== COL15A1 (Collagen type XV alpha 1 chain), Equus caballus ==

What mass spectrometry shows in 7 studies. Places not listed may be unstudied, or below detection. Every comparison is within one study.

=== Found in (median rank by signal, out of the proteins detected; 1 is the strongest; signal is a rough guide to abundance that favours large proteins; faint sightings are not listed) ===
• superficial digital flexor tendon  rank 170 of 4600 (1 study)
• deep digital flexor tendon  rank 190 of 3900 (1 study)
• common digital extensor tendon  rank 290 of 3800 (1 study)
• articular cartilage  rank 420 of 3000 (1 study)
• synovial fluid  rank 350 of 670 (1 study)
• right atrium  rank 890 of 3900 (2 studies, 760 to 1000)
• left atrium  rank 850 of 3100 (3 studies, 670 to 1300)
• right ventricle  rank 1200 of 4600 (1 study)
• left ventricle  rank 1100 of 3600 (2 studies, 910 to 1200)
• myofibroblasts  rank 2100 of 3200 (1 study)

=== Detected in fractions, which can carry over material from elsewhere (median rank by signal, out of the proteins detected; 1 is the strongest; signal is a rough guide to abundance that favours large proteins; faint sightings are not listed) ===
• myofibroblasts, culture medium  rank 83 of 610 (1 study)
• co-culture, culture medium  rank 170 of 600 (1 study)

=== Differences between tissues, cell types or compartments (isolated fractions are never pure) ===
• deep digital flexor tendon vs common digital extensor tendon, in Equus caballus: 1.6× higher (n=19)
• superficial digital flexor tendon vs common digital extensor tendon, in Equus caballus: 1.8× higher (n=19)